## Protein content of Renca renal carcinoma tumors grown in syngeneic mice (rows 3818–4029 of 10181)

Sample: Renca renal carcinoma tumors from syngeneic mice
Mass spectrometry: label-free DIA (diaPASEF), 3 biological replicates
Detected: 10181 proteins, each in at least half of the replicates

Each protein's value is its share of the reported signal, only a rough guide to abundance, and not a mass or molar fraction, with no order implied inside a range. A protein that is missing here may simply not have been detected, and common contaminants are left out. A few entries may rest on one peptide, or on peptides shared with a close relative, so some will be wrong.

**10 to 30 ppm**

| gene | description |
| --- | --- |
| Adgre5 | Adhesion G protein-coupled receptor E5 |
| Adnp | Activity-dependent neuroprotector homeobox protein |
| Afap1 | Actin filament-associated protein 1 |
| Agfg1 | Arf-GAP domain and FG repeat-containing protein 1 |
| Agfg2 | Arf-GAP domain and FG repeat-containing protein 2 |
| Alg9 | Alpha-1,2-mannosyltransferase ALG9 |
| Alkbh5 | RNA demethylase ALKBH5 |
| Alox5 | Polyunsaturated fatty acid 5-lipoxygenase |
| Ankmy2 | Ankyrin repeat and MYND domain-containing protein 2 |
| Aph1a | Gamma-secretase subunit APH-1A |
| Arhgef12 | Rho guanine nucleotide exchange factor 12 |
| Arid1b | AT-rich interactive domain-containing protein 1B |
| Ascc3 | Activating signal cointegrator 1 complex subunit 3 |
| Aspscr1 | Tether containing UBX domain for GLUT4 |
| Avl9 | Late secretory pathway protein AVL9 homolog |
| Bag1 | BAG family molecular chaperone regulator 1 |
| Bcas3 | BCAS3 microtubule associated cell migration factor |
| Bcl7b | B-cell CLL/lymphoma 7 protein family member B |
| Bet1 | BET1 homolog |
| Bpnt1 | 3'(2'),5'-bisphosphate nucleotidase 1 |
| Brat1 | Integrator complex assembly factor BRAT1 |
| C1ra | Complement C1r-A subcomponent |
| Cant1 | Soluble calcium-activated nucleotidase 1 |
| Ccs | Copper chaperone for superoxide dismutase |
| Cdc34 | Ubiquitin-conjugating enzyme E2 R1 |
| Cdh1 | Cadherin-1 |
| Cebpb | CCAAT/enhancer-binding protein beta |
| Cfap20 | Cilia- and flagella-associated protein 20 |
| Chkb | Choline/ethanolamine kinase |
| Clp1 | Polyribonucleotide 5'-hydroxyl-kinase Clp1 |
| Cmpk2 | UMP-CMP kinase 2, mitochondrial |
| Cnot3 | CCR4-NOT transcription complex subunit 3 |
| Coa7 | Cytochrome c oxidase assembly factor 7 |
| Cog2 | Conserved oligomeric Golgi complex subunit 2 |
| Cpq | Carboxypeptidase Q |
| Csad | Cysteine sulfinic acid decarboxylase |
| Cwc15 | Spliceosome-associated protein CWC15 homolog |
| Cwc27 | Spliceosome-associated protein CWC27 homolog |
| Ddr2 | Discoidin domain-containing receptor 2 |
| Ddx56 | Probable ATP-dependent RNA helicase DDX56 |
| Dhrs11 | Dehydrogenase/reductase SDR family member 11 |
| Dhrs13 | Dehydrogenase/reductase SDR family member 13 |
| Dhx30 | ATP-dependent RNA helicase DHX30 |
| Dmd | Dystrophin |
| Dmxl1 | DmX-like protein 1 |
| Dnajc24 | DnaJ homolog subfamily C member 24 |
| Dock2 | Dedicator of cytokinesis protein 2 |
| Dock8 | Dedicator of cytokinesis protein 8 |
| Dpf2 | Zinc finger protein ubi-d4 |
| Dpysl3 | Dihydropyrimidinase-related protein 3 |
| Dst | Dystonin |
| Elapor1 | Endosome/lysosome-associated apoptosis and autophagy regulator 1 |
| Elp4 | Elongator complex protein 4 |
| Emg1 | Ribosomal RNA small subunit methyltransferase NEP1 |
| Enah | Protein enabled homolog |
| Eno2 | Gamma-enolase |
| Enpep | Glutamyl aminopeptidase |
| Exoc2 | Exocyst complex component 2 |
| Exosc10 | Exosome complex component 10 |
| Exosc8 | Exosome complex component RRP43 |
| Fbln5 | Fibulin-5 |
| Fcsk | L-fucose kinase |
| Fhip2a | FHF complex subunit HOOK interacting protein 2A |
| Flnc | Filamin-C |
| Frk | Tyrosine-protein kinase FRK |
| Gabpa | GA-binding protein alpha chain |
| Gatad2a | Transcriptional repressor p66 alpha |
| Gdap2 | Ganglioside-induced differentiation-associated protein 2 |
| Gfm2 | Ribosome-releasing factor 2, mitochondrial |
| Gid8 | Glucose-induced degradation protein 8 homolog |
| Git2 | ARF GTPase-activating protein GIT2 |
| Golt1b | Vesicle transport protein GOT1B |
| Gtf2a2 | Transcription initiation factor IIA subunit 2 |
| Gtf2b | Transcription initiation factor IIB |
| Gtf2f1 | General transcription factor IIF subunit 1 |
| H1-1 | Histone H1.1 |
| Hcfc2 | Host cell factor 2 |
| Helz2 | 3'-5' exoribonuclease HELZ2 |
| Hook3 | Protein Hook homolog 3 |
| Hras | GTPase HRas |
| Ifi211 | Interferon-activable protein 211 |
| Igf1r | Insulin-like growth factor 1 receptor |
| Inppl1 | Phosphatidylinositol 3,4,5-trisphosphate 5-phosphatase 2 |
| Ints4 | Integrator complex subunit 4 |
| Itgal | Integrin alpha-L |
| Jund | Transcription factor JunD |
| Kiaa0319l | Dyslexia-associated protein KIAA0319-like protein |
| Kif2c | Kinesin-like protein KIF2C |
| Kirrel1 | Kin of IRRE-like protein 1 |
| L2hgdh | L-2-hydroxyglutarate dehydrogenase, mitochondrial |
| Lars2 | Probable leucine--tRNA ligase, mitochondrial |
| Lias | Lipoyl synthase, mitochondrial |
| Litaf | Lipopolysaccharide-induced tumor necrosis factor-alpha factor homolog |
| Lrch1 | Leucine-rich repeat and calponin homology domain-containing protein 1 |
| Mak16 | Protein MAK16 homolog |
| Me3 | NADP-dependent malic enzyme, mitochondrial |
| Meak7 | MTOR-associated protein MEAK7 |
| Mical1 | [F-actin]-monooxygenase MICAL1 |
| Mpv17 | Mitochondrial inner membrane protein Mpv17 |
| Mrpl16 | Large ribosomal subunit protein uL16m |
| Mrpl32 | Large ribosomal subunit protein bL32m |
| Mrps14 | Small ribosomal subunit protein uS14m |
| Myo1f | Unconventional myosin-If |
| Myo1g | Unconventional myosin-Ig |
| Mzt1 | Mitotic-spindle organizing protein 1 |
| Nemp1 | Nuclear envelope integral membrane protein 1 |
| Nob1 | RNA-binding protein NOB1 |
| Nol10 | Nucleolar protein 10 |
| Nrp2 | Neuropilin-2 |
| Nsun5 | 28S rRNA (cytosine-C(5))-methyltransferase |
| Nt5dc1 | 5'-nucleotidase domain-containing protein 1 |
| Nudcd3 | NudC domain-containing protein 3 |
| Olfm4 | Olfactomedin-4 |
| Osbpl3 | Oxysterol-binding protein-related protein 3 |
| Parp14 | Protein mono-ADP-ribosyltransferase PARP14 |
| Pcid2 | PCI domain-containing protein 2 |
| Pctp | Phosphatidylcholine transfer protein |
| Pde3a | cGMP-inhibited 3',5'-cyclic phosphodiesterase 3A |
| Pdk2 | [Pyruvate dehydrogenase (acetyl-transferring)] kinase isozyme 2, mitochondrial |
| Pih1d1 | PIH1 domain-containing protein 1 |
| Pikfyve | 1-phosphatidylinositol 3-phosphate 5-kinase |
| Pin1 | Peptidyl-prolyl cis-trans isomerase NIMA-interacting 1 |
| Pla2g4a | Cytosolic phospholipase A2 |
| Pogz | Pogo transposable element with ZNF domain |
| Polr2g | DNA-directed RNA polymerase II subunit RPB7 |
| Polr2i | DNA-directed RNA polymerase II subunit RPB9 |
| Ppfibp2 | Liprin-beta-2 |
| Ppig | Peptidyl-prolyl cis-trans isomerase G |
| Ppp1r8 | Nuclear inhibitor of protein phosphatase 1 |
| Ppp1r9b | Neurabin-2 |
| Ppp6r1 | Serine/threonine-protein phosphatase 6 regulatory subunit 1 |
| Prim1 | DNA primase small subunit |
| Prrc1 | Protein PRRC1 |
| Psmb5 | Proteasome subunit beta type-5 |
| Psme4 | Proteasome activator complex subunit 4 |
| Psmf1 | Proteasome inhibitor PI31 subunit |
| Qdpr | Dihydropteridine reductase |
| Rabggtb | Geranylgeranyl transferase type-2 subunit beta |
| Rabif | Guanine nucleotide exchange factor MSS4 |
| Ralgapa1 | Ral GTPase-activating protein subunit alpha-1 |
| Rbm4 | RNA-binding protein 4 |
| Rin3 | Ras and Rab interactor 3 |
| Ripor1 | Rho family-interacting cell polarization regulator 1 |
| Rmnd1 | Required for meiotic nuclear division protein 1 homolog |
| Rpp30 | Ribonuclease P protein subunit p30 |
| S100a1 | Protein S100-A1 |
| Sars2 | Serine--tRNA ligase, mitochondrial |
| Selenos | Selenoprotein S |
| Serpinb11 | Serpin B11 |
| Sestd1 | SEC14 domain and spectrin repeat-containing protein 1 |
| Sft2d2 | Vesicle transport protein SFT2B |
| Sh3glb2 | Endophilin-B2 |
| Shmt1 | Serine hydroxymethyltransferase, cytosolic |
| Sigirr | Single Ig IL-1-related receptor |
| Slc25a51 | Mitochondrial nicotinamide adenine dinucleotide transporter SLC25A51 |
| Slc31a1 | High affinity copper uptake protein 1 |
| Slc35b1 | Solute carrier family 35 member B1 |
| Sltm | SAFB-like transcription modulator |
| Smg5 | Nonsense-mediated mRNA decay factor SMG5 |
| Snx8 | Sorting nexin-8 |
| Sppl2a | Signal peptide peptidase-like 2A |
| Srrm2 | Serine/arginine repetitive matrix protein 2 |
| Stk10 | Serine/threonine-protein kinase 10 |
| Stk38 | Serine/threonine-protein kinase 38 |
| Strn4 | Striatin-4 |
| Tacc1 | Transforming acidic coiled-coil-containing protein 1 |
| Taf9 | Transcription initiation factor TFIID subunit 9 |
| Tamm41 | Phosphatidate cytidylyltransferase, mitochondrial |
| Tbc1d1 | TBC1 domain family member 1 |
| Tbc1d10a | TBC1 domain family member 10A |
| Tbc1d22a | TBC1 domain family member 22A |
| Tbc1d23 | TBC1 domain family member 23 |
| Tbc1d5 | TBC1 domain family member 5 |
| Tbc1d9b | TBC1 domain family member 9B |
| Tgtp2/Tgtp1 | T-cell-specific guanine nucleotide triphosphate-binding protein 2 |
| Thoc7 | THO complex subunit 7 homolog |
| Timm17a | Mitochondrial import inner membrane translocase subunit Tim17-A |
| Tk1 | Thymidine kinase, cytosolic |
| Tk2 | Thymidine kinase 2, mitochondrial |
| Tlr13 | Toll-like receptor 13 |
| Tmem123 | Porimin |
| Tmem168 | Transmembrane protein 168 |
| Tmem177 | Transmembrane protein 177 |
| Tmem245 | Transmembrane protein 245 |
| Tmem50b | Transmembrane protein 50B |
| Tmem65 | Transmembrane protein 65 |
| Toe1 | Target of EGR1 protein 1 |
| Trappc2l | Trafficking protein particle complex subunit 2-like protein |
| Trim16 | Tripartite motif-containing protein 16 |
| Trim56 | E3 ubiquitin-protein ligase TRIM56 |
| Trim65 | E3 ubiquitin-protein ligase TRIM65 |
| Trio | Triple functional domain protein |
| Trip10 | Cdc42-interacting protein 4 |
| Trmt6 | tRNA (adenine(58)-N(1))-methyltransferase non-catalytic subunit TRM6 |
| Tspan14 | Tetraspanin-14 |
| Tsr1 | Pre-rRNA-processing protein TSR1 homolog |
| Txnrd3 | Thioredoxin reductase 3 |
| Ube2r2 | Ubiquitin-conjugating enzyme E2 R2 |
| Ube3c | Ubiquitin-protein ligase E3C |
| Ubr1 | E3 ubiquitin-protein ligase UBR1 |
| Ubxn7 | UBX domain-containing protein 7 |
| Uevld | Ubiquitin-conjugating enzyme E2 variant 3 |
| Usp40 | Ubiquitin carboxyl-terminal hydrolase 40 |
| Usp8 | Ubiquitin carboxyl-terminal hydrolase 8 |
| Vma12 | Vacuolar ATPase assembly protein VMA12 |
| Wdr7 | WD repeat-containing protein 7 |
| Wdr82 | WD repeat-containing protein 82 |
| Wfs1 | Wolframin |
| Zc3hc1 | Zinc finger C3HC-type protein 1 |
| Znf330 | Zinc finger protein 330 |
| Znf622 | Cytoplasmic 60S subunit biogenesis factor ZNF622 |
| Zxdc | Zinc finger protein ZXDC |